Title: Homo sapiens L7N2F9 – V-SNARE coiled-coil homology domain-containing protein

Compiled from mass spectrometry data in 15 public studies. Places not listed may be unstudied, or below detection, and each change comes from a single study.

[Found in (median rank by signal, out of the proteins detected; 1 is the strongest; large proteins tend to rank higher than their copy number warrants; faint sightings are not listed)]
prefrontal cortex — no. 320 of 1600 (1 study)
proximal tubular epithelial cells — no. 720 of 6400 (1 study)
Hs 578T cells — no. 730 of 5800 (1 study)
coronary artery smooth muscle cells — no. 810 of 3800 (1 study)
craniopharyngioma — no. 1500 of 5300 (1 study)
CD4+ T cells — no. 1500 of 4200 (1 study)
ARPE-19 cells — no. 2400 of 8300 (1 study)
neutrophils — no. 1500 of 2500 (1 study)
MDA-MB-468 cells — no. 2700 of 6700 (1 study)
renal proximal tubular epithelial cells — no. 3400 of 6400 (1 study)
renal proximal tubular epithelial cells (Homo sapiens with BK polyomavirus) — no. 3400 of 6400 (1 study)
pancreatic islets — no. 2900 of 4700 (1 study)
K029A cells — no. 3600 of 6600 (1 study)
HT-1080 cells — no. 4500 of 8900 (1 study)
SUM159PT cells — no. 4700 of 7200 (1 study)
urothelial cells — no. 4900 of 7500 (1 study)
urothelial cells (Homo sapiens with BK polyomavirus) — no. 5300 of 7500 (1 study)

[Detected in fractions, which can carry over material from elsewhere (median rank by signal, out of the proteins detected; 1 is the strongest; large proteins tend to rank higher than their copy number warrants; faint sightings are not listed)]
caudate nucleus, extracellular vesicles — no. 18 of 840 (1 study)
hippocampus, extracellular vesicles — no. 22 of 870 (1 study)
prefrontal cortex, extracellular vesicles — no. 23 of 820 (1 study)
fetal cortex cerebroids, insoluble extracellular matrix fraction — no. 440 of 2500 (1 study)

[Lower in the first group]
chronic BRAF-inhibitor resistant vs parental, both DMSO-treated, in human K029A melanoma cells: 1.7-fold (n=3)